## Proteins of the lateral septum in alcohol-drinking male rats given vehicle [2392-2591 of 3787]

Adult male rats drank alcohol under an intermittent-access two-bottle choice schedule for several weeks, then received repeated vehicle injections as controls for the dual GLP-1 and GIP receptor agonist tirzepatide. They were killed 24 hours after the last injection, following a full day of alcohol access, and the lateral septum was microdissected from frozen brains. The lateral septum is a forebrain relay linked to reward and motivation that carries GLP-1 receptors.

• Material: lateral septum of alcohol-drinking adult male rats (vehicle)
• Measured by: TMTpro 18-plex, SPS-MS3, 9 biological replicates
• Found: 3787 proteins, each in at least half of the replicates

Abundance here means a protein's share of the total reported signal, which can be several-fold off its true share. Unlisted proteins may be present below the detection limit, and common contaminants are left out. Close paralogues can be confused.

Rank,Symbol,Protein,Amount (ppm)
2392,Grip2,Glutamate receptor-interacting protein 2,65
2393,Sec11a,Signal peptidase complex catalytic subunit SEC11A,65
2394,Lpcat3,Lysophospholipid acyltransferase 5,65
2395,Mcf2l,Guanine nucleotide exchange factor DBS,65
2396,Camlg,Guided entry of tail-anchored proteins factor CAMLG,65
2397,Tpbg,Trophoblast glycoprotein,65
2398,Isca1,"Iron-sulfur cluster assembly 1 homolog, mitochondrial",65
2399,Arglu1,Arginine and glutamate-rich protein 1,65
2400,Panx2,Pannexin-2,65
2401,Rasgrp2,RAS guanyl-releasing protein 2,65
2402,Cnot9,CCR4-NOT transcription complex subunit 9,65
2403,Grik3,"Glutamate receptor ionotropic, kainate 3",65
2404,Ptgfrn,Prostaglandin F2 receptor negative regulator,65
2405,Prelp,Prolargin,65
2406,Fyttd1,UAP56-interacting factor,64
2407,Cdh8,Cadherin-8,64
2408,Snu13,NHP2-like protein 1,64
2409,Tmem163,Transmembrane protein 163,64
2410,Fdft1,Squalene synthase,64
2411,Rtkn,Rhotekin,64
2412,Steap3,Metalloreductase STEAP3,64
2413,Chchd4,Mitochondrial intermembrane space import and assembly protein 40,64
2414,Tomm22,Mitochondrial import receptor subunit TOM22 homolog,64
2415,S100a6,Protein S100-A6,64
2416,Top2a,DNA topoisomerase 2-alpha,64
2417,Nagk,N-acetyl-D-glucosamine kinase,63
2418,Ppp1cb,Serine/threonine-protein phosphatase PP1-beta catalytic subunit,63
2419,Aagab,Alpha- and gamma-adaptin-binding protein p34,63
2420,Rabep2,Rab GTPase-binding effector protein 2,63
2421,Fen1,Flap endonuclease 1,63
2422,Kcnj16,Inward rectifier potassium channel 16,63
2423,Taok3,Serine/threonine-protein kinase TAO3,63
2424,Kcnj4,Inward rectifier potassium channel 4,63
2425,Cyp2d4,Cytochrome P450 2D4,63
2426,Cyp51a1,Lanosterol 14-alpha demethylase,63
2427,Scn4b,Sodium channel regulatory subunit beta-4,63
2428,Usp10,Ubiquitin carboxyl-terminal hydrolase 10,63
2429,Abcc8,ATP-binding cassette sub-family C member 8,63
2430,Hdac4,Histone deacetylase 4,63
2431,Serinc1,Serine incorporator 1,63
2432,Pde10a,"cAMP and cAMP-inhibited cGMP 3',5'-cyclic phosphodiesterase 10A",63
2433,Suox,"Sulfite oxidase, mitochondrial",63
2434,Nup88,Nuclear pore complex protein Nup88,62
2435,Parva,Alpha-parvin,62
2436,Lum,Lumican,62
2437,Pcsk1n,ProSAAS,62
2438,Vkorc1l1,Vitamin K epoxide reductase complex subunit 1-like protein 1,62
2439,Ttc5,Tetratricopeptide repeat protein 5,62
2440,Ufc1,Ubiquitin-fold modifier-conjugating enzyme 1,62
2441,Efnb1,Ephrin-B1,62
2442,Cptp,Ceramide-1-phosphate transfer protein,62
2443,Adnp,Activity-dependent neuroprotector homeobox protein,62
2444,Pex14,Peroxisomal membrane protein PEX14,62
2445,Hnrnph1,Heterogeneous nuclear ribonucleoprotein H,62
2446,Rer1,Protein RER1,62
2447,Apex1,DNA repair nuclease/redox regulator APEX1,62
2448,Emd,Emerin,62
2449,Nrn1,Neuritin,62
2450,Map1lc3a,Microtubule-associated protein 1 light chain 3 alpha,62
2451,Dapk3,Death-associated protein kinase 3,61
2452,Cybc1,Cytochrome b-245 chaperone 1,61
2453,Arhgef6,Rho guanine nucleotide exchange factor 6,61
2454,Acot1,Acyl-coenzyme A thioesterase 1,61
2455,Lyn,Tyrosine-protein kinase Lyn,61
2456,Adcyap1r1,Pituitary adenylate cyclase-activating polypeptide type I receptor,61
2457,Aasdhppt,L-aminoadipate-semialdehyde dehydrogenase-phosphopantetheinyl transferase,61
2458,Klc4,Kinesin light chain 4,61
2459,Abcb9,ABC-type oligopeptide transporter ABCB9,61
2460,Gnpat,Dihydroxyacetone phosphate acyltransferase,60
2461,Hace1,E3 ubiquitin-protein ligase HACE1,60
2462,Inpp5j,"Phosphatidylinositol 4,5-bisphosphate 5-phosphatase A",60
2463,Arfrp1,ADP-ribosylation factor-related protein 1,60
2464,Morf4l1,Mortality factor 4-like protein 1,60
2465,Uchl3,Ubiquitin carboxyl-terminal hydrolase isozyme L3,60
2466,Slc23a2,Solute carrier family 23 member 2,60
2467,Golga7,Golgin subfamily A member 7,60
2468,Pef1,Peflin,60
2469,Ccs,Copper chaperone for superoxide dismutase,60
2470,Nras,GTPase NRas,60
2471,Vamp8,Vesicle-associated membrane protein 8,60
2472,Napepld,N-acyl-phosphatidylethanolamine-hydrolyzing phospholipase D,60
2473,B1WC88,UPF0729 protein C18orf32 homolog,60
2474,Thnsl2,Threonine synthase-like 2,60
2475,Dusp12,Dual specificity protein phosphatase 12,59
2476,Lpp,Lipoma-preferred partner homolog,59
2477,Galk2,N-acetylgalactosamine kinase,59
2478,Pkn2,Serine/threonine-protein kinase N2,59
2479,Gab2,GRB2-associated-binding protein 2,59
2480,Trappc4,Trafficking protein particle complex subunit 4,59
2481,Q4G008,Uncharacterized protein KIAA0930 homolog,59
2482,Glrb,Glycine receptor subunit beta,59
2483,Cnot11,CCR4-NOT transcription complex subunit 11,59
2484,Rab27b,Ras-related protein Rab-27B,59
2485,Hdhd2,Haloacid dehalogenase-like hydrolase domain-containing protein 2,59
2486,Ppp2cb,Serine/threonine-protein phosphatase 2A catalytic subunit beta isoform,59
2487,Coq6,"Ubiquinone biosynthesis monooxygenase COQ6, mitochondrial",59
2488,Pip4k2a,Phosphatidylinositol 5-phosphate 4-kinase type-2 alpha,59
2489,Scn1a,Sodium channel protein type 1 subunit alpha,59
2490,Uqcrfs1,"Cytochrome b-c1 complex subunit Rieske, mitochondrial",58
2491,Itpr2,"Inositol 1,4,5-trisphosphate-gated calcium channel ITPR2",58
2492,Crtc1,CREB-regulated transcription coactivator 1,58
2493,Sanbr,SANT and BTB domain regulator of class switch recombination,58
2494,Sike1,Suppressor of IKBKE 1,58
2495,Ilkap,Integrin-linked kinase-associated serine/threonine phosphatase 2C,58
2496,Sdf4,45 kDa calcium-binding protein,58
2497,Capns1,Calpain small subunit 1,58
2498,Abhd1,Protein ABHD1,58
2499,Igbp1,Immunoglobulin-binding protein 1,58
2500,Sdcbp,Syntenin-1,58
2501,Gbp2,Guanylate-binding protein 2,57
2502,Spata2,Spermatogenesis-associated protein 2,57
2503,Snf8,Vacuolar-sorting protein SNF8,57
2504,Mre11,Double-strand break repair protein MRE11,57
2505,Pnck,Calcium/calmodulin-dependent protein kinase type 1B,57
2506,Dpcd,Protein DPCD,57
2507,Rcan1,Calcipressin-1,57
2508,Rplp2,Large ribosomal subunit protein P2,57
2509,Swi5,DNA repair protein SWI5 homolog,57
2510,Sdc2,Syndecan-2,57
2511,Pdlim7,PDZ and LIM domain protein 7,57
2512,Doc2b,Double C2-like domain-containing protein beta,57
2513,Fmr1,Fragile X messenger ribonucleoprotein 1,57
2514,Ppm1k,Protein phosphatase Mn(2+)-dependent 1K,57
2515,Adcy5,Adenylate cyclase type 5,57
2516,Maip1,"m-AAA protease-interacting protein 1, mitochondrial",56
2517,Kcnd3,A-type voltage-gated potassium channel KCND3,56
2518,Gabrg2,Gamma-aminobutyric acid receptor subunit gamma-2,56
2519,Slc2a13,Proton myo-inositol cotransporter,56
2520,Bpnt2,"Golgi-resident adenosine 3',5'-bisphosphate 3'-phosphatase",56
2521,Nrbf2,Nuclear receptor-binding factor 2,56
2522,Bles03,UPF0696 protein C11orf68 homolog,56
2523,Sumo3,Small ubiquitin-related modifier 3,56
2524,Rnaseh2a,Ribonuclease H2 subunit A,56
2525,Ift81,Intraflagellar transport protein 81 homolog,56
2526,U2af1l4,Splicing factor U2AF 26 kDa subunit,56
2527,Ciapin1,Anamorsin,56
2528,Mapk8,Mitogen-activated protein kinase 8,56
2529,Pik3r1,Phosphatidylinositol 3-kinase regulatory subunit alpha,56
2530,Gdap2,Ganglioside-induced differentiation-associated-protein 2,56
2531,Slc6a9,Sodium- and chloride-dependent glycine transporter 1,56
2532,Ctbp2,C-terminal-binding protein 2,56
2533,P20759,Ig gamma-1 chain C region,55
2534,Timm8b,Mitochondrial import inner membrane translocase subunit Tim8 B,55
2535,Robo1,Roundabout homolog 1,55
2536,Nap1l5,Nucleosome assembly protein 1-like 5,55
2537,Crppa,D-ribitol-5-phosphate cytidylyltransferase,55
2538,Map1,T-kininogen 1,55
2539,Rabepk,Rab9 effector protein with kelch motifs,55
2540,Pip4p1,"Type 1 phosphatidylinositol 4,5-bisphosphate 4-phosphatase",55
2541,Pgrmc1,Membrane-associated progesterone receptor component 1,55
2542,Adhfe1,"Hydroxyacid-oxoacid transhydrogenase, mitochondrial",55
2543,Shoc2,Leucine-rich repeat protein SHOC-2,55
2544,Entpd1,Ectonucleoside triphosphate diphosphohydrolase 1,55
2545,Fam107a,Actin-associated protein FAM107A,55
2546,Nfkb1,Nuclear factor NF-kappa-B p105 subunit,55
2547,Rpap3,RNA polymerase II-associated protein 3,55
2548,Tra2b,Transformer-2 protein homolog beta,55
2549,Zdhhc17,Palmitoyltransferase ZDHHC17,55
2550,Plscr3,Phospholipid scramblase 3,55
2551,Q6AXM9,RNA ligase 1,55
2552,Ostf1,Osteoclast-stimulating factor 1,54
2553,Ptn,Pleiotrophin,54
2554,Npl,N-acetylneuraminate lyase,54
2555,Prdx4,Peroxiredoxin-4,54
2556,Lrfn1,Leucine-rich repeat and fibronectin type III domain-containing protein 1,54
2557,Prkn,E3 ubiquitin-protein ligase parkin,54
2558,Mt-atp8,ATP synthase F(0) complex subunit 8,54
2559,Grm4,Metabotropic glutamate receptor 4,54
2560,Timp2,Metalloproteinase inhibitor 2,54
2561,Cdipt,CDP-diacylglycerol--inositol 3-phosphatidyltransferase,54
2562,Gpr107,Protein GPR107,54
2563,Plppr1,Phospholipid phosphatase-related protein type 1,54
2564,Wdr77,Methylosome protein WDR77,54
2565,Fhl2,Four and a half LIM domains protein 2,54
2566,Pomgnt2,"Protein O-linked-mannose beta-1,4-N-acetylglucosaminyltransferase 2",53
2567,G4,Uncharacterized protein C6orf47 homolog,53
2568,Ppig,Peptidyl-prolyl cis-trans isomerase G,53
2569,Synpo2,Synaptopodin-2,53
2570,Ssbp3,Single-stranded DNA-binding protein 3,53
2571,Plrg1,Pleiotropic regulator 1,53
2572,Dcxr,L-xylulose reductase,53
2573,Nt5c3b,7-methylguanosine phosphate-specific 5'-nucleotidase,53
2574,Akr1c15,Aldo-keto reductase family 1 member C15,53
2575,Psmb3,Proteasome subunit beta type-3,53
2576,Prrt1,Proline-rich transmembrane protein 1,53
2577,Kcnt2,Potassium channel subfamily T member 2,52
2578,Atg4b,Cysteine protease ATG4B,52
2579,Lrrtm4,Leucine-rich repeat transmembrane neuronal protein 4,52
2580,Kcnj3,G protein-activated inward rectifier potassium channel 1,52
2581,S100b,Protein S100-B,52
2582,Ttc39b,Tetratricopeptide repeat protein 39B,52
2583,Sqstm1,Sequestosome-1,52
2584,Nanp,N-acylneuraminate-9-phosphatase,52
2585,Itfg1,T-cell immunomodulatory protein,52
2586,Spg21,Maspardin,52
2587,Lrrtm1,Leucine-rich repeat transmembrane neuronal protein 1,52
2588,Gusb,Beta-glucuronidase,52
2589,Dsp,Desmoplakin,52
2590,Necab1,N-terminal EF-hand calcium-binding protein 1,52
2591,Rab13,Ras-related protein Rab-13,51